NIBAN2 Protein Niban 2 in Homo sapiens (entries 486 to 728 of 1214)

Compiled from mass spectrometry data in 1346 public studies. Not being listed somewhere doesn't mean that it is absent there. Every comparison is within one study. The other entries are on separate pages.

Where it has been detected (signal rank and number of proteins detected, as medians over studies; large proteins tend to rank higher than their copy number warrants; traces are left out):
- kidney tubules — rank 1300 of 5000 (1 study)
- prostate cancer cells — rank 1600 of 7100 (3 studies, 1100 to 2000)
- K029A cells — rank 1500 of 6600 (1 study)
- endometrial stromal cells — rank 680 of 1300 (1 study)
- HLE-B3 cells — rank 1300 of 4600 (1 study)
- myospheres — rank 940 of 2500 (1 study)
- interventricular septum — rank 1400 of 5400 (1 study)
- stem cell-derived cardiomyocyte aggregates — rank 1200 of 4000 (1 study)
- CFPAC-1 cells — rank 900 of 2200 (2 studies, 780 to 1000)
- kidney cortex — rank 1300 of 4600 (2 studies, 920 to 1700)
- OE33 cells — rank 1300 of 4600 (2 studies, 1100 to 1500)
- Huh7 cells (Homo sapiens with SARS coronavirus) — rank 1600 of 6500 (1 study)
- prostate tumor xenograft — rank 750 of 1500 (1 study)
- H1688 cells — rank 910 of 2200 (1 study)
- endometrium — rank 1200 of 4000 (1 study)
- NT2-D1 cells — rank 1400 of 4800 (1 study)
- right atrial appendage — rank 1200 of 3900 (1 study)
- olfactory mucosa — rank 1100 of 3300 (1 study)
- stratum corneum — rank 1200 of 3500 (1 study)
- embryo — rank 690 of 1200 (1 study)
- lymph node — rank 890 of 2000 (1 study)
- N/TERT-1 keratinocytes — rank 1700 of 6900 (1 study)
- nasal secretions — rank 750 of 1400 (1 study)
- MDA-MB-415 cells — rank 1300 of 4000 (1 study)
- SKM-1 cells — rank 1600 of 6000 (1 study)
- U2OS cells — rank 1500 of 5400 (17 studies, middle half 1200 to 1700)
- HCC38 cells — rank 630 of 960 (1 study)
- sperm — rank 1400 of 5000 (5 studies, 920 to 3200)
- Caco-2 cells — rank 1200 of 3600 (6 studies, 550 to 2000)
- anus — rank 1000 of 2600 (1 study)
- embryoid bodies — rank 1400 of 4700 (1 study)
- T cells — rank 1400 of 4400 (3 studies, 1300 to 2100)
- Huh7 cells (Homo sapiens with MERS coronavirus) — rank 1700 of 6900 (1 study)
- RPMI-8226 cells — rank 1600 of 6200 (2 studies, 1100 to 2100)
- QH cells — rank 1300 of 3500 (1 study)
- glomerulus — rank 910 of 1800 (4 studies, 570 to 1200)
- KYSE-270 cells — rank 1900 of 8300 (1 study)
- SU.86.86 cells — rank 1900 of 7900 (1 study)
- dental plaque (microbial community with Homo sapiens) — rank 1100 of 2500 (1 study)
- breast — rank 1100 of 2600 (5 studies, 690 to 1700)
- cultured adipocytes — rank 1700 of 6000 (1 study)
- HepAD38 cells — rank 1400 of 4400 (1 study)
- A673 cells — rank 1700 of 5900 (2 studies, 1400 to 1900)
- MOLM-13 cells — rank 1900 of 7600 (2 studies, 1800 to 2000)
- mammary xenograft tumor (Homo sapiens with Mus musculus) — rank 2000 of 8100 (1 study)
- cancer cell lines — rank 1800 of 6900 (2 studies, 540 to 3100)
- stem cell-derived cerebral organoids — rank 1600 of 5600 (1 study)
- Merkel cell carcinoma xenograft tumor (Homo sapiens with Mus musculus) — rank 2300 of 11000 (1 study)
- WM-266-4 cells — rank 1100 of 2500 (1 study)
- cardiac organoids — rank 1600 of 5200 (2 studies, 830 to 2400)
- H1975 cells — rank 1200 of 3000 (1 study)
- ascending colon — rank 1100 of 2300 (1 study)
- H460 cells — rank 1800 of 6500 (1 study)
- Huh7 cells — rank 1900 of 7400 (9 studies, middle half 1500 to 2500)
- ACH-3P cells — rank 1100 of 2600 (1 study)
- right atrium — rank 1600 of 5200 (2 studies, 1600 to 1700)
- 3D intestinal model (Homo sapiens with Entamoeba histolytica) — rank 800 of 1200 (1 study)
- skin tumor — rank 1800 of 6500 (1 study)
- testis — rank 1700 of 5700 (1 study)
- glioblastoma tumor — rank 1300 of 3100 (1 study)
- HEK293A cells — rank 1500 of 4400 (1 study)
- left atrium — rank 1700 of 5300 (1 study)
- CaOV3 cells — rank 1700 of 5000 (1 study)
- jejunal mucosa — rank 1900 of 6400 (1 study)
- differentiated neurons — rank 1300 of 3200 (1 study)
- OMM2.5 cells — rank 1400 of 3400 (1 study)
- CD8+ CAR-T cells — rank 1900 of 6400 (1 study)
- intervertebral disc (Homo sapiens with Mycobacterium tuberculosis) — rank 880 of 1400 (1 study)
- heart left ventricle — rank 2000 of 6800 (2 studies, 1700 to 2200)
- UPMD2 cells — rank 1300 of 3200 (1 study)
- SW1463 cells — rank 2200 of 8600 (1 study)
- U1 cells (Homo sapiens with Human immunodeficiency virus 1) — rank 1900 of 6400 (1 study)
- RMG-1 cells — rank 1200 of 2500 (1 study)
- SK-MEL-239 cells — rank 1600 of 4700 (1 study)
- HSB-2 cells — rank 1400 of 3300 (1 study)
- CuFi-5 cells — rank 1500 of 3700 (1 study)
- iPS cells — rank 1500 of 3800 (4 studies, 1400 to 1700)
- NB4 cells — rank 1900 of 6000 (1 study)
- intervertebral disc — rank 910 of 1400 (1 study)
- Ewing sarcoma cells — rank 2100 of 7300 (1 study)
- ovary — rank 1500 of 3600 (2 studies, 1200 to 1700)
- gastric tumor tissue — rank 950 of 1500 (1 study)
- outer annulus fibrosus — rank 960 of 1500 (1 study)
- HSC-6 cells — rank 1400 of 3200 (1 study)
- KG-1 cells — rank 1900 of 6000 (1 study)
- induced pluripotent stem cells — rank 2200 of 7700 (14 studies, middle half 1900 to 2400)
- HCT-15 cells — rank 1900 of 5900 (2 studies, 1200 to 2600)
- Flp-In T-REx 293 cells — rank 2300 of 8300 (1 study)
- hippocampus — rank 1900 of 5300 (1 study)
- SGBS preadipocytes — rank 1300 of 2600 (1 study)
- HepG2 cells — rank 2000 of 6200 (19 studies, middle half 1600 to 2600)
- liver spheroids — rank 2000 of 5900 (1 study)
- RD cells (Homo sapiens with Enterovirus A71) — rank 1300 of 2600 (1 study)
- H1792 cells — rank 1400 of 2900 (1 study)
- kidney — rank 1500 of 3200 (7 studies, 1300 to 1700)
- Ewing sarcoma xenograft tumors (Homo sapiens with Mus musculus) — rank 1900 of 5600 (1 study)
- NB1 cells — rank 2400 of 8300 (2 studies, 1600 to 3100)
- LS174T cells — rank 1800 of 4700 (2 studies, 1600 to 2000)
- myocardium — rank 2000 of 6000 (1 study)
- germinal vesicle oocytes — rank 2000 of 6000 (1 study)
- cardiac microtissue — rank 1500 of 3300 (1 study)
- duodenum — rank 1000 of 1500 (1 study)
- induced hepatocytes — rank 2000 of 5900 (1 study)
- LN-18 cells — rank 1200 of 2300 (1 study)
- skull — rank 1700 of 4200 (2 studies, 1300 to 2200)
- meninges — rank 1400 of 2800 (2 studies, 1300 to 1500)
- jejunal enterocytes — rank 2100 of 6200 (1 study)
- femoral artery — rank 1600 of 3600 (1 study)
- VM-Cub-1 cells — rank 1300 of 2400 (1 study)
- BEAS-2B cells — rank 1400 of 2600 (3 studies, 540 to 1800)
- liver — rank 1900 of 4900 (15 studies, middle half 1700 to 2500)
- HK-2 cells — rank 1800 of 4600 (2 studies, 1500 to 2200)
- D283 Med cells — rank 2700 of 9600 (1 study)
- thyroid — rank 1200 of 2000 (2 studies, 1200 to 1300)
- CHP-212 cells — rank 1200 of 1900 (1 study)
- meningioma — rank 1300 of 2100 (1 study)
- HepaRG cells — rank 1300 of 2200 (3 studies, 300 to 1300)
- THP-1 cells — rank 2000 of 5200 (12 studies, middle half 890 to 3200)
- K562 cells — rank 2200 of 6000 (20 studies, middle half 1600 to 2600)
- iPSC-derived midbrain dopaminergic neurons — rank 2300 of 6800 (2 studies, 1100 to 3600)
- CA1 region of hippocampus — rank 2100 of 5300 (1 study)
- iPSC-derived cardiomyocyte differentiation culture — rank 1900 of 4400 (1 study)
- SEM cells — rank 2600 of 8100 (1 study)
- choroid plexus organoids — rank 2300 of 6300 (1 study)
- HAP1 cells — rank 2400 of 7000 (12 studies, middle half 1700 to 3000)
- HEK293 cells — rank 2300 of 6400 (41 studies, middle half 1800 to 2900)
- Hep3B2.1-7 cells — rank 2400 of 6600 (1 study)
- telencephalic organoids — rank 2300 of 5900 (1 study)
- ERα-CALUX cells — rank 2000 of 4700 (1 study)
- EOL-1 cells — rank 2200 of 5900 (1 study)
- activated CD4+ T cells — rank 1700 of 3400 (1 study)
- naive pluripotent stem cells — rank 1900 of 4300 (1 study)
- left ventricle — rank 2100 of 5000 (5 studies, 1900 to 3700)
- stem cell-derived islets — rank 2100 of 4700 (1 study)
- OPM-2 cells — rank 2700 of 8100 (1 study)
- skull bone marrow — rank 2000 of 4300 (1 study)
- SH-SY5Y cells — rank 2600 of 7500 (12 studies, middle half 2100 to 3600)
- temporal artery — rank 2000 of 4200 (1 study)
- visceral adipose tissue — rank 1500 of 2400 (2 studies)
- U937 cells — rank 2300 of 5800 (5 studies, 1900 to 4200)
- neuroblastoma cells — rank 1900 of 3800 (1 study)
- brain — rank 2300 of 5700 (2 studies, 2200 to 2400)
- CD4+CCR6+ T cells — rank 2200 of 5000 (1 study)
- HEK293T cells — rank 2300 of 5800 (35 studies, middle half 1700 to 3000)
- MM6 cells — rank 2400 of 5900 (1 study)
- Huh-7 Lunet cells — rank 1600 of 2700 (1 study)
- CHME3 cells — rank 1900 of 3800 (1 study)
- vertebra — rank 2400 of 5700 (1 study)
- MV4-11 cells — rank 2600 of 6700 (5 studies, 1900 to 3900)
- trophectoderm-like cells — rank 2900 of 8600 (1 study)
- vertebra bone marrow — rank 2300 of 5400 (1 study)
- NCI-H23 cells — rank 2500 of 6100 (2 studies, 1900 to 3000)
- subcutaneous adipose tissue — rank 2200 of 4800 (2 studies, 1600 to 2800)
- pelvis bone marrow — rank 2400 of 5500 (1 study)
- brainstem — rank 2000 of 4000 (1 study)
- pelvis — rank 2400 of 5400 (1 study)
- 92-1 cells — rank 1700 of 2900 (1 study)
- PANC-1 and stellate cell co-culture — rank 1500 of 2200 (1 study)
- CD4+ CAR-T cells — rank 2300 of 5100 (1 study)
- pheochromocytoma cells — rank 2000 of 3600 (1 study)
- B cells — rank 1600 of 2400 (2 studies, 1300 to 1900)
- cortical organoids — rank 2300 of 4900 (4 studies, 1300 to 2700)
- hESC-derived organoids — rank 2800 of 7200 (1 study)
- iPSC-derived cardiomyocytes — rank 2700 of 6400 (4 studies, 1200 to 4900)
- cerebral organoids — rank 2700 of 6500 (6 studies, 1600 to 4300)
- HEL92.1.7 cells — rank 2500 of 5800 (1 study)
- Purkinje cells — rank 1900 of 3400 (1 study)
- OV81.2 cells — rank 2800 of 7200 (1 study)
- SK-N-BE(2) cells — rank 2700 of 6600 (2 studies, 1900 to 3600)
- ChiPS4 cells — rank 2100 of 3900 (1 study)
- iPSC-derived neuronal cells — rank 2900 of 7600 (1 study)
- 293T cells — rank 2900 of 7600 (1 study)
- intermediate monocytes — rank 2200 of 4100 (1 study)
- teratoma — rank 2000 of 3400 (1 study)
- 293T cells (Homo sapiens with Severe acute respiratory syndrome coronavirus 2) — rank 3000 of 7600 (1 study)
- colon submucosa/wall — rank 1900 of 3000 (1 study)
- 2-cell embryo — rank 2700 of 6100 (1 study)
- MUTZ-3 cells — rank 2200 of 4200 (1 study)
- PEO1 cells — rank 2800 of 6300 (1 study)
- QBI-293 cells — rank 2900 of 7000 (1 study)
- COR-L24 cells — rank 3200 of 8500 (1 study)
- CD34+ hematopoietic stem/progenitor cells — rank 2900 of 7000 (1 study)
- HEK293 Flp-In cells — rank 3200 of 8400 (1 study)
- soleus muscle — rank 2400 of 4700 (2 studies, 2000 to 2800)
- embryonic stem cells — rank 3000 of 7200 (5 studies, 1500 to 3700)
- pluripotent stem cells — rank 2700 of 5600 (1 study)
- iPSC-derived neural cells — rank 3200 of 8300 (1 study)
- Huh7 xenograft tumor (Homo sapiens with Mus musculus) — rank 2400 of 4400 (1 study)
- Huh7 cells (Homo sapiens with Severe acute respiratory syndrome coronavirus 2) — rank 2800 of 5900 (2 studies, 2500 to 3000)
- muscle-tendon tissue — rank 2000 of 3000 (1 study)
- peripheral blood leukemia cells — rank 2700 of 5600 (2 studies, 2600 to 2800)
- hepatocyte spheroids — rank 2000 of 3100 (1 study)
- induced regulatory T cells — rank 2100 of 3500 (1 study)
- kidney organoids — rank 2200 of 3800 (2 studies, 1900 to 2600)
- Mast97 cells — rank 3400 of 8700 (1 study)
- 451Lu cells — rank 2300 of 4000 (1 study)
- cerebellum — rank 2100 of 3300 (2 studies, 1800 to 2400)
- substantia nigra — rank 2700 of 5200 (1 study)
- NLF cells — rank 2200 of 3600 (1 study)
- double-positive cells — rank 2800 of 5800 (1 study)
- iPSC-derived podocytes — rank 2100 of 3400 (1 study)
- OCI cells — rank 2000 of 2900 (1 study)
- MM.1S cells — rank 3100 of 6900 (2 studies, 1400 to 4700)
- high-grade glioma — rank 2200 of 3500 (2 studies, 1500 to 2900)
- PeTa cells — rank 2200 of 3700 (1 study)
- peripheral blood mononuclear cells — rank 3000 of 6300 (3 studies, 1700 to 3100)
- olfactory bulb — rank 2200 of 3300 (1 study)
- TT cells — rank 3400 of 8100 (1 study)
- KCNR cells — rank 3600 of 8700 (1 study)
- Jurkat cells — rank 3300 of 7500 (8 studies, middle half 3100 to 3500)
- prefrontal cortex — rank 3600 of 8500 (1 study)
- WaGa cells (Homo sapiens with Merkel cell polyomavirus) — rank 2500 of 4200 (1 study)
- MAST109 cells — rank 3700 of 8700 (1 study)
- OCI-AML3 cells — rank 2800 of 5100 (2 studies, 2000 to 3600)
- HD-MB03 cells — rank 2600 of 4300 (2 studies, 2200 to 3100)
- C3A cells — rank 2300 of 3400 (1 study)
- LGG275 astrocytoma cells — rank 2900 of 5300 (1 study)
- iPSC-derived cardiac cells — rank 3300 of 6800 (1 study)
- cerebral cortex — rank 3000 of 5600 (3 studies, 2900 to 3700)
- PLB-985 cells — rank 3100 of 5900 (1 study)
- neurons — rank 3100 of 5800 (1 study)
- H9 embryonic stem cells — rank 2800 of 4600 (1 study)
- mobilized peripheral blood CD34+ cells — rank 3700 of 8300 (1 study)
- Mono-Mac-6 cells — rank 3200 of 6000 (1 study)
- induced neurons — rank 3400 of 6700 (4 studies, 2200 to 4200)
- acute myeloid leukemia cells — rank 2700 of 4300 (1 study)
- skeletal muscle — rank 2600 of 4200 (3 studies, 1800 to 3000)
- iPSC-derived neurons — rank 3400 of 6900 (5 studies, 2500 to 4600)
- patient-derived glioblastoma cells — rank 2600 of 4100 (1 study)
- A2780 cells — rank 3500 of 7300 (3 studies, 3000 to 4100)
- intracellular in epithelial cells (Pseudomonas aeruginosa with Homo sapiens) — rank 2700 of 4200 (1 study)
- AML cells — rank 3300 of 6200 (2 studies, 3200 to 3400)
- occipital artery — rank 2700 of 4200 (1 study)
- T-REx-293 cells — rank 3600 of 7100 (2 studies, 3000 to 4100)
- lymphoma cell lines — rank 4100 of 9100 (1 study)
- Burkitt lymphoma tumor — rank 3000 of 4900 (1 study)
- LP-1 cells — rank 3900 of 8100 (1 study)
- Flp-In 293 cells — rank 3900 of 7700 (1 study)
- peripheral blood AML blasts — rank 3300 of 5500 (1 study)
- pluripotent stem cell-derived neurons — rank 2800 of 4100 (1 study)
- memory T cells — rank 3300 of 5500 (1 study)
- neural stem cells — rank 4200 of 8400 (2 studies, 3200 to 5100)
- iPSC-derived dopaminergic neurons — rank 4300 of 8800 (1 study)